**Secreted proteins in culture medium of injured macaque left-ventricle slices co-cultured with human embryonic stem cell-derived cardiac progenitors**

Thin slices of adult cynomolgus macaque left ventricle were kept alive ex vivo in biomimetic culture chambers. The slices were injured by radiofrequency ablation, which burns a small lesion much as clinical catheter ablation does. Human embryonic stem cell-derived heart progenitors, which are immature cells able to become heart muscle, were bioprinted onto them. The culture medium collected 48 h after injury was concentrated and analysed to see which proteins the co-culture releases.

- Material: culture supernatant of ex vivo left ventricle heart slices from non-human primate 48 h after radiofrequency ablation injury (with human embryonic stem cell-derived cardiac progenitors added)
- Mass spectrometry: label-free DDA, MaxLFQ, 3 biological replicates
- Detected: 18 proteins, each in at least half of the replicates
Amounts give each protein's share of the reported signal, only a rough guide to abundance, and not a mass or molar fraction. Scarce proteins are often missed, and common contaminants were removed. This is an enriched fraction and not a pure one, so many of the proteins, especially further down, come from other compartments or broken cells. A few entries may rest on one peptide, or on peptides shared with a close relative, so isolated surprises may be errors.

- FN1 (Fibronectin) [270000 ppm, usual location: secreted and extracellular space]
- MYL3 (Myosin light chain 3) [47000 ppm]
- COL1A1 (Collagen alpha-1(I) chain) [45000 ppm, usual location: secreted and extracellular space]
- H2AZ2/H2AZ1 (Histone H2A.V) [32000 ppm, usual location: nucleus and chromosome]
- KRT8 (Keratin, type II cytoskeletal 8) [30000 ppm, usual location: cytoplasm and nucleus]
- PRDX1 (Peroxiredoxin-1) [30000 ppm, usual location: cytoplasm and melanosome]
- ATP5F1A (ATP synthase F(1) complex subunit alpha, mitochondrial) [25000 ppm, usual location: mitochondrion and cell membrane]
- YWHAZ (14-3-3 protein zeta/delta) [18000 ppm, usual location: cytoplasm and melanosome]
- MYL2 (Myosin regulatory light chain 2, ventricular/cardiac muscle isoform) [17000 ppm, found in 2 of 3, usual location: cytoplasm and myofibril]
- DES (Desmin) [16000 ppm, usual location: cytoplasm and myofibril]
- YWHAE (14-3-3 protein epsilon) [14000 ppm, usual location: nucleus and cytoplasm]
- SPARC (SPARC) [14000 ppm, usual location: secreted and extracellular space]
- SPTAN1 (Spectrin alpha chain, non-erythrocytic 1) [12000 ppm, usual location: cytoplasm and cytoskeleton]
- HSPG2 (Basement membrane-specific heparan sulfate proteoglycan core protein) from Macaca fascicularis [9900 ppm]
- LMNA (Prelamin-A/C) [9400 ppm, usual location: nucleus and nucleoplasm]
- FLNC (Filamin-C) [6600 ppm, usual location: cytoplasm and membrane]
- COL6A1 (Collagen alpha-1(VI) chain) [3000 ppm, found in 2 of 3, usual location: secreted and extracellular space]
- NASP (Nuclear autoantigenic sperm protein) [2300 ppm, found in 2 of 3, usual location: cytoplasm and nucleus]

Extracellular matrix proteins stand out, including fibronectin, type I and type VI collagen, SPARC and the basement-membrane proteoglycan perlecan (HSPG2). Alongside them are cardiomyocyte contractile and cytoskeletal proteins such as ventricular myosin light chains, desmin and filamin-C, which were probably released from damaged heart muscle rather than secreted. Values are each protein's share of the total protein signal, not absolute amounts. Human and macaque proteins share most peptide sequences, so which species each protein came from usually cannot be determined.